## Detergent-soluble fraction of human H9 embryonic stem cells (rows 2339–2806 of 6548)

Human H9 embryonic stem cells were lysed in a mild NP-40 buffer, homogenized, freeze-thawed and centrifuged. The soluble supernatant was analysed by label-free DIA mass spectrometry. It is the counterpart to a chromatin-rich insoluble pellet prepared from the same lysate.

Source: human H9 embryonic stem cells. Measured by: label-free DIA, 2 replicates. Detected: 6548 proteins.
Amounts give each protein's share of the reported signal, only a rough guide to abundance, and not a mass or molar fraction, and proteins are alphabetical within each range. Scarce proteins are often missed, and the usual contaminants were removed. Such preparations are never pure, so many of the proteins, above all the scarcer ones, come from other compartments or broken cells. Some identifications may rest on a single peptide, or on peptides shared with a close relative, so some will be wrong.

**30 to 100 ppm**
AACS: usual location: cytoplasm and cytosol; AARS2: usual location: mitochondrion; ABCF2; ABHD12: usual location: endoplasmic reticulum; ACAD9: usual location: mitochondrion; ACP2: usual location: lysosome; ADD3: usual location: cytoplasm and cytoskeleton; ADPGK: usual location: secreted; AGA: usual location: lysosome; AGO1: usual location: cytoplasm and p-body; AGPAT1: usual location: endoplasmic reticulum; AGPAT5: usual location: endoplasmic reticulum and nucleus; AHNAK2: usual location: nucleus; AIF1L: usual location: cytoplasm and cytoskeleton; AIP: usual location: cytoplasm; AK1: usual location: cytoplasm; AK6: usual location: cytoplasm and nucleus; AKAP1: usual location: mitochondrion; ALG2: usual location: endoplasmic reticulum; ALG5: usual location: endoplasmic reticulum; ALG6: usual location: endoplasmic reticulum; ANAPC1; ANKRD17: usual location: cytoplasm and nucleus; ANLN: usual location: nucleus and cytoplasm; AP2A2: usual location: cell membrane and membrane; AP3D1: usual location: cytoplasm and Golgi; AP3M1: usual location: Golgi and cytoplasmic vesicle membrane; ARF6: usual location: cytoplasm and cytosol; ARID3A: usual location: nucleus and cytoplasm; ARL8B: usual location: late endosome membrane and lysosome.
ASH2L: usual location: nucleus; ATAD1: usual location: mitochondrion and peroxisome; ATF7IP: usual location: nucleus; ATP1A2: usual location: membrane and cell membrane; ATP2B4: usual location: cell membrane and cell projection; ATP5MK: usual location: mitochondrion; ATP6AP1: usual location: endoplasmic reticulum and cytoplasmic vesicle; ATP6V0A1: usual location: cytoplasmic vesicle and clathrin-coated vesicle membrane; AUH: usual location: mitochondrion; AVEN: usual location: endomembrane system; B4GALT4: usual location: Golgi and secreted; BABAM2: usual location: cytoplasm and nucleus; BACC1: usual location: nucleus; BAIAP2: usual location: cytoplasm and membrane; BAIAP2L1: usual location: cytoplasm and cytoskeleton; BANF1: usual location: nucleus and chromosome; BBLN: usual location: cell junction and cytoplasm; BCKDHA: usual location: mitochondrion; BCKDHB: usual location: mitochondrion; BCKDK: usual location: mitochondrion; BCL2L13: usual location: mitochondrion and nucleus; BID: usual location: cytoplasm and mitochondrion; BPHL: usual location: mitochondrion; BRK1: usual location: cytoplasm and cytoskeleton; C20orf204; CA14: usual location: membrane; CAB39: usual location: cytoplasm; CASK: usual location: nucleus and cytoplasm; CBLB: usual location: cytoplasm; CBR4: usual location: mitochondrion.
CCDC137: usual location: chromosome; CCNK: usual location: nucleus; CDC16: usual location: cytoplasm and cytoskeleton; CDC34: usual location: cytoplasm and nucleus; CDCA8: usual location: nucleus and nucleolus; CDK5RAP3: usual location: endoplasmic reticulum and cytoplasm; CDS2: usual location: endoplasmic reticulum; CELF2: usual location: nucleus and cytoplasm; CEPT1: usual location: endoplasmic reticulum and nucleus; CGNL1: usual location: cell junction and tight junction; CHCHD1: usual location: mitochondrion and nucleus; CHCHD5: usual location: mitochondrion; CHEK2: usual location: nucleus and pml body; CHID1: usual location: secreted and lysosome; CHMP1A: usual location: cytoplasm and endosome membrane; CHMP4A: usual location: cytoplasmic vesicle membrane and late endosome membrane; CIAO2B: usual location: nucleus and cytoplasm; CLTB: usual location: cytoplasmic vesicle membrane and membrane; CLU: usual location: secreted and cytoplasm; CMPK1: usual location: nucleus and cytoplasm; COIL: usual location: nucleus and cajal body; COLGALT1: usual location: endoplasmic reticulum; COPS5: usual location: cytoplasm and cytosol; CRK: usual location: cytoplasm and cell membrane; CSNK1A1: usual location: cytoplasm and cytoskeleton; CTCF: usual location: nucleus and nucleoplasm; CUL1; CUL2: usual location: nucleus; CUL4A; CWC15: usual location: nucleus.
CWC27: usual location: nucleus; CWF19L2; CYB5R1: usual location: membrane; DCAF7: usual location: cytoplasm and nucleus; DCTN4: usual location: cytoplasm and cytoskeleton; DDAH2: usual location: cytoplasm and mitochondrion; DHX37: usual location: nucleus and nucleolus; DIPK2A: usual location: cytoplasmic vesicle and copi-coated vesicle; DNAAF5: usual location: cytoplasm and dynein axonemal particle; DNAJB1: usual location: cytoplasm and nucleus; DNAJB4: usual location: cytoplasm and cell membrane; DNAJC10: usual location: endoplasmic reticulum; DNAJC11: usual location: mitochondrion; DNAJC9: usual location: nucleus and cytoplasm; DNM3: usual location: cytoplasm and cytoskeleton; DNPEP: usual location: cytoplasm; DNTTIP2: usual location: nucleus and nucleolus; DOHH; DPP9: usual location: cytoplasm and cytosol; DPYSL5: usual location: cytoplasm; DTD1: usual location: nucleus and cytoplasm; DTYMK; DYNLT1: usual location: Golgi and cytoplasm; ECSIT: usual location: cytoplasm and nucleus; EDC3: usual location: cytoplasm and p-body; EIF1: usual location: cytoplasm; EIF1AD: usual location: nucleus; EIF2AK4: usual location: cytoplasm; EIF2B2: usual location: cytoplasm and cytosol; EMG1: usual location: nucleus and nucleolus.
ENOPH1: usual location: cytoplasm and nucleus; EPB41: usual location: cytoplasm and cytoskeleton; ESF1: usual location: nucleus and nucleolus; EXOSC1: usual location: nucleus and nucleolus; EXOSC2: usual location: cytoplasm and nucleus; EXOSC5: usual location: nucleus and nucleolus; FAHD1: usual location: mitochondrion and cytoplasm; FAHD2A: usual location: mitochondrion; FAM98A; FASTKD5: usual location: mitochondrion; FBXO22: usual location: cytoplasm and nucleus; FHL3: usual location: nucleus and cytoplasm; FHOD1: usual location: cytoplasm and cytoskeleton; FKBP5: usual location: cytoplasm and nucleus; FLAD1: usual location: mitochondrion and cytoplasm; FLII: usual location: nucleus and cytoplasm; FLNC: usual location: cytoplasm and membrane; FNBP1L: usual location: cytoplasm and cytoskeleton; FOXRED1: usual location: mitochondrion; FXR2: usual location: cytoplasm and cytoplasmic ribonucleoprotein granule; GBA1: usual location: lysosome; GBF1: usual location: Golgi and endoplasmic reticulum; GCA: usual location: cytoplasm and cytoplasmic granule membrane; GEMIN6: usual location: nucleus and nucleoplasm; GET4: usual location: cytoplasm and cytosol; GFUS; GINS1: usual location: nucleus and chromosome; GLMN; GMDS; GNAS: usual location: cell membrane and apical cell membrane.
GNPNAT1: usual location: Golgi and endosome membrane; GOLPH3L: usual location: Golgi; GOSR2: usual location: Golgi and endoplasmic reticulum; GPATCH4; GPM6B: usual location: cell membrane; GPN1: usual location: cytoplasm and nucleus; GPR143: usual location: melanosome membrane and lysosome; GPRC5B: usual location: cell membrane and cytoplasmic vesicle membrane; GRIPAP1: usual location: early endosome membrane and recycling endosome membrane; GRN: usual location: secreted and lysosome; GSKIP: usual location: cytoplasm and nucleus; GTF2H2/GTF2H2C: usual location: nucleus; GTF3C1: usual location: nucleus; GTF3C3: usual location: nucleus; GYG1: usual location: cytoplasm and nucleus; HEBP2: usual location: cytoplasm and mitochondrion; HECTD1; HGH1; HIKESHI: usual location: cytoplasm and cytosol; HMBS: usual location: cytoplasm and cytosol; HMGCR: usual location: endoplasmic reticulum and peroxisome; HNRNPLL; HPDL: usual location: mitochondrion; HSPA2: usual location: cytoplasm and cytoskeleton; HSPBP1; HTATSF1: usual location: nucleus and chromosome; HYCC1: usual location: cytoplasm and cytosol; IBA57: usual location: mitochondrion; IFT27: usual location: cell projection and cilium; IGBP1: usual location: cytoplasm.
INCENP: usual location: nucleus and chromosome; IPO9: usual location: cytoplasm and nucleus; JMJD1C: usual location: nucleus; KIAA1143; KIFBP: usual location: cytoplasm and cytoskeleton; LAD1: usual location: secreted and extracellular space; LAMB1: usual location: secreted and extracellular space; LAMB2: usual location: secreted and extracellular space; LAMTOR3: usual location: late endosome membrane; LANCL1: usual location: cytoplasm and cell membrane; LCMT1; LDAH: usual location: lipid droplet and endoplasmic reticulum; LDB1: usual location: nucleus; LEMD3: usual location: nucleus; LGALS3BP: usual location: secreted and extracellular space; LIG3: usual location: mitochondrion and nucleus; LRRN1: usual location: membrane; LUZP1: usual location: cytoplasm and cytoskeleton; MAIP1: usual location: mitochondrion; MAN2B1: usual location: lysosome; MAP2K6: usual location: nucleus and cytoplasm; MAPK14: usual location: cytoplasm and nucleus; MAPRE2: usual location: cytoplasm and cytoskeleton; MARK2: usual location: cell membrane and cytoplasm; MDC1: usual location: nucleus and chromosome; METTL13: usual location: cytoplasm and nucleus; METTL3: usual location: nucleus and cytoplasm; MEX3A: usual location: cytoplasm and nucleus; MGME1: usual location: mitochondrion; MIA3: usual location: endoplasmic reticulum.
MIPEP: usual location: mitochondrion; MLF2: usual location: cytoplasm and nucleus; MMGT1: usual location: endoplasmic reticulum and Golgi; MMS22L: usual location: nucleus and chromosome; MMUT: usual location: mitochondrion and cytoplasm; MOB1B/MOB1A: usual location: cytoplasm and nucleus; MOB4: usual location: cytoplasm and perinuclear region; MRM1: usual location: mitochondrion; MRPL46: usual location: mitochondrion; MRPL51: usual location: mitochondrion; MRPL53: usual location: mitochondrion; MRPS15: usual location: mitochondrion; MT-ATP8: usual location: mitochondrion; MVD: usual location: cytoplasm; MYO1B; NAGK; NAPG: usual location: membrane and Golgi; NARS2: usual location: mitochondrion; NCDN: usual location: cytoplasm and cytosol; NCOA5: usual location: nucleus; NDC1: usual location: nucleus and nuclear pore complex; NDUFA3: usual location: mitochondrion; NDUFA7: usual location: mitochondrion; NDUFAF7: usual location: mitochondrion; NDUFB3: usual location: mitochondrion; NDUFB6: usual location: mitochondrion; NDUFB7: usual location: mitochondrion; NDUFB9: usual location: mitochondrion; NDUFS5: usual location: mitochondrion; NEDD4: usual location: cytoplasm and nucleus.
NELFA: usual location: nucleus; NENF: usual location: secreted and extracellular space; NFYB: usual location: nucleus; NIF3L1: usual location: cytoplasm and nucleus; NIFK: usual location: nucleus and nucleolus; NIT2: usual location: cytoplasm; NKRF: usual location: nucleus and nucleolus; NLE1: usual location: nucleus and nucleolus; NNT: usual location: mitochondrion; NOL7: usual location: nucleus and nucleolus; NOP10: usual location: nucleus and nucleolus; NOP14: usual location: nucleus and nucleolus; NRBP1: usual location: cytoplasm and cell cortex; NSA2: usual location: nucleus and nucleolus; NTMT1: usual location: nucleus; NTPCR; NUBP1: usual location: cytoplasm and nucleus; NUDCD2: usual location: chromosome and centromere; NUDT1: usual location: cytoplasm and cytosol; NUDT3: usual location: cytoplasm and nucleus; NUDT9: usual location: mitochondrion; NUP58: usual location: nucleus and nuclear pore complex; NXN: usual location: cytoplasm and cytosol; OPN1SW: usual location: cell membrane and photoreceptor inner segment; OSGEP: usual location: cytoplasm and nucleus; PAIP2: usual location: cytoplasm; PAK4: usual location: cytoplasm; PALM2AKAP2: usual location: apical cell membrane; PAPSS2; PARN: usual location: nucleus and cytoplasm.
PCCB: usual location: mitochondrion; PCID2: usual location: cytoplasm and nucleus; PDCL3: usual location: cytoplasm and perinuclear region; PDE12: usual location: mitochondrion; PDPR: usual location: mitochondrion; PDXK: usual location: cytoplasm and cytosol; PELO: usual location: cytoplasm; PEX19: usual location: cytoplasm and peroxisome; PGAP6: usual location: cell membrane and lysosome; PGM2: usual location: cytoplasm and cytosol; PGM2L1: usual location: cytoplasm and cytosol; PGM3; PHAX: usual location: nucleus and nucleoplasm; PHF6: usual location: nucleus and nucleolus; PHPT1: usual location: cytoplasm; PICALM: usual location: cell membrane and membrane; PIPOX: usual location: peroxisome; PIR: usual location: nucleus and cytoplasm; PLCG1: usual location: cell projection and lamellipodium; PLEKHA5: usual location: cytoplasm; PLPBP; PLRG1: usual location: nucleus; PLS1: usual location: cytoplasm and cell projection; PML: usual location: nucleus and nucleoplasm; PNO1: usual location: nucleus and nucleolus; POLD2: usual location: nucleus; POLE: usual location: nucleus; POLR1B: usual location: nucleus and nucleolus; POLR2J/POLR2J2/POLR2J3: usual location: nucleus; POMK: usual location: endoplasmic reticulum.
POP1: usual location: nucleus and nucleolus; POP5: usual location: nucleus and nucleolus; PPL: usual location: cell junction and desmosome; PPME1; PPP2R1B; PPP2R5E: usual location: cytoplasm; PPP3CA: usual location: cytoplasm and cell membrane; PRAF2: usual location: endosome membrane; PRKAR1A: usual location: cell membrane; PRMT3: usual location: cytoplasm and cytosol; PRPF3: usual location: nucleus; PRPS2; PRRC2A: usual location: cytoplasm and nucleus; PSME4: usual location: cytoplasm and cytosol; PSMG1: usual location: cytoplasm and endoplasmic reticulum; PTPA: usual location: cytoplasm and nucleus; PTPN23: usual location: nucleus and cytoplasm; PTPRS: usual location: cell membrane and cell projection; PTPRZ1: usual location: cell membrane and secreted; PYGL: usual location: cytoplasm and cytosol; QRICH1: usual location: nucleus and cytoplasm; RAB11FIP1: usual location: recycling endosome and cytoplasmic vesicle; RAB23: usual location: cell membrane and cytoplasm; RAB3GAP1: usual location: cytoplasm and endoplasmic reticulum; RAB6B: usual location: Golgi and endoplasmic reticulum; RAB9A: usual location: cell membrane and endoplasmic reticulum; RABIF; RABL3; RAMAC: usual location: nucleus; RBFOX2: usual location: nucleus and cytoplasm.
RBM15: usual location: nucleus and nucleoplasm; RBM22: usual location: nucleus and cytoplasm; RBM28: usual location: nucleus and nucleolus; RBM42: usual location: nucleus and cytoplasm; RBP1: usual location: cytoplasm and lipid droplet; RCOR2: usual location: nucleus; RDH13: usual location: mitochondrion; RDH14; RETREG3: usual location: endoplasmic reticulum; RFT1: usual location: endoplasmic reticulum; RHOA: usual location: cell membrane and cytoplasm; RHOG: usual location: cell membrane; RIOK1: usual location: cytoplasm and cytosol; RNASEH2A: usual location: nucleus; RNF138: usual location: chromosome; RNF181; RPAP3; RPL7L1; RPP30: usual location: nucleus and nucleolus; RPS6KA1: usual location: nucleus and cytoplasm; RRM2B: usual location: cytoplasm and nucleus; RRP1: usual location: nucleus and nucleolus; RRP36: usual location: nucleus and nucleolus; RRP9: usual location: nucleus and nucleolus; RSL24D1: usual location: nucleus and nucleolus; RTCA: usual location: nucleus and nucleoplasm; RTF1: usual location: nucleus and nucleoplasm; SAAL1: usual location: nucleus; SBDS: usual location: cytoplasm and nucleus; SCAF4: usual location: nucleus.
SCARB1: usual location: cell membrane and membrane; SCCPDH; SCPEP1: usual location: secreted; SDCBP: usual location: cell junction and focal adhesion; SDF4: usual location: Golgi and cytoplasm; SEC24D: usual location: cytoplasmic vesicle and copii-coated vesicle membrane; SEC62: usual location: endoplasmic reticulum; SETD3: usual location: cytoplasm and nucleus; SFRP1: usual location: secreted; SH3GLB1: usual location: cytoplasm and Golgi; SHPK: usual location: cytoplasm; SIGMAR1: usual location: nucleus and cytoplasmic vesicle; SLC25A11: usual location: mitochondrion; SLC38A5: usual location: cell membrane; SLC4A2: usual location: apical cell membrane and basolateral cell membrane; SMARCE1: usual location: nucleus; SMCHD1: usual location: chromosome; SMN1: usual location: nucleus and gem; SMPD4: usual location: endoplasmic reticulum and Golgi; SNAPIN: usual location: membrane and cytoplasm; SNRNP40: usual location: nucleus; SNX1: usual location: endosome membrane and Golgi; SNX12: usual location: membrane; SNX6: usual location: early endosome and early endosome membrane; SPC24: usual location: nucleus and chromosome; SPINT2: usual location: cell membrane and cytoplasm; SS18: usual location: nucleus; STAM: usual location: cytoplasm and early endosome membrane; STAMBP: usual location: nucleus and membrane; STX18: usual location: endoplasmic reticulum and Golgi.
STXBP2; STXBP3: usual location: cytoplasm and cytosol; SUCLG2: usual location: mitochondrion; SUMF2: usual location: endoplasmic reticulum; SUPT4H1: usual location: nucleus; SURF6: usual location: nucleus and nucleoplasm; SV2A: usual location: presynapse and cytoplasmic vesicle; SZRD1; TACO1: usual location: mitochondrion; TARBP2: usual location: cytoplasm and perinuclear region; TARS2: usual location: mitochondrion; TATDN1: usual location: nucleus; TAX1BP3: usual location: cytoplasm and nucleus; TBL3: usual location: nucleus and nucleolus; TFB1M: usual location: mitochondrion; TFB2M: usual location: mitochondrion; THOC3: usual location: nucleus; TIA1: usual location: nucleus and cytoplasm; TIMELESS: usual location: nucleus and chromosome; TIMM22: usual location: mitochondrion; TIPRL: usual location: cytoplasm; TK1: usual location: cytoplasm; TKFC; TMBIM6: usual location: endoplasmic reticulum; TMEM9: usual location: lysosome and late endosome membrane; TMSB10: usual location: cytoplasm and cytoskeleton; TMTC3: usual location: membrane and endoplasmic reticulum; TMUB1: usual location: membrane and postsynaptic cell membrane; TOLLIP: usual location: cytoplasm and endosome; TOR1AIP2: usual location: endoplasmic reticulum and nucleus.
TOX4: usual location: nucleus and chromosome; TPX2: usual location: nucleus and cytoplasm; TRIAP1: usual location: mitochondrion; TRIM2: usual location: cytoplasm; TRIP12: usual location: nucleus and nucleoplasm; TRIP13; TRNT1: usual location: mitochondrion and cytoplasm; TSPAN6: usual location: membrane; TSR2; TST: usual location: mitochondrion; TSTD1: usual location: cytoplasm and perinuclear region; TXNDC9: usual location: cytoplasm and nucleus; UBAC2: usual location: endoplasmic reticulum; UBE2D1: usual location: cytoplasm; UBE3A: usual location: cytoplasm and nucleus; UBTF: usual location: nucleus and nucleolus; UCHL5: usual location: cytoplasm and nucleus; UCK2; UFC1; UNC119B: usual location: cell projection and cilium; UQCC3: usual location: mitochondrion; URM1: usual location: cytoplasm; USP48: usual location: cytoplasm and nucleus; USP8: usual location: cytoplasm and nucleus; UTP18: usual location: nucleus and nucleolus; UTP6: usual location: nucleus and nucleolus; VAT1L; VPS4A: usual location: late endosome membrane and midbody; WASF2: usual location: cytoplasm and cytoskeleton; WBP2: usual location: cytoplasm and nucleus.
WDR3: usual location: nucleus and nucleolus; WDR5: usual location: nucleus; WDR82: usual location: nucleus and chromosome; WFS1: usual location: endoplasmic reticulum and cytoplasmic vesicle; YLPM1: usual location: nucleus; YTHDC1: usual location: nucleus; YTHDF1: usual location: cytoplasm and p-body; ZC3H14: usual location: nucleus and cytoplasm; ZC3H4: usual location: chromosome; ZC3H7B: usual location: nucleus; ZCCHC3: usual location: cytoplasm; ZCCHC8: usual location: nucleus and nucleoplasm; ZFPL1: usual location: Golgi; ZNF445: usual location: nucleus; ZNF483: usual location: nucleus; ZNF593: usual location: nucleus and nucleolus; ZNF622: usual location: cytoplasm and nucleus; ZSCAN10: usual location: nucleus.